== Xenopus laevis cap1.L Adenylyl cyclase-associated protein [A0A974DN04] ==

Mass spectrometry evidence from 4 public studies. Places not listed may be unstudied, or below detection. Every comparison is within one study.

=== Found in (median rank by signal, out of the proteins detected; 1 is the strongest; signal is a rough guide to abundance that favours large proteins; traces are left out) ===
* oocytes; no. 360 of 5100 (1 study)
* D11 blastomere; no. 200 of 430 (1 study)
* animal cap blastomeres; no. 400 of 740 (1 study)

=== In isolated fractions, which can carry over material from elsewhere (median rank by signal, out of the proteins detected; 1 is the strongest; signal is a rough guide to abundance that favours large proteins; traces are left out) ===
* D11 blastomere, aspirated subcellular portion; no. 200 of 1200 (1 study)
* egg extract, sucrose gradient fraction; no. 400 of 2000 (1 study)

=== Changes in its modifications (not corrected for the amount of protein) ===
* S243 phosphorylation (A0A974DN04): progesterone-matured Xenopus laevis oocytes injected with HA-TRIM21 mRNA; Gwl depletion vs control antibody, 4 h after germinal vesicle breakdown: 11x lower (n=5)
* S251 phosphorylation (A0A974DN04): progesterone-matured Xenopus laevis oocytes injected with HA-TRIM21 mRNA; Gwl depletion vs control antibody, at germinal vesicle breakdown: quantified only in control GVBD (n=5)
* S251 phosphorylation (A0A974DN04): progesterone-matured Xenopus laevis oocytes injected with HA-TRIM21 mRNA; Gwl depletion vs control antibody, 4 h after germinal vesicle breakdown: quantified only in control GVBD+4h (n=5)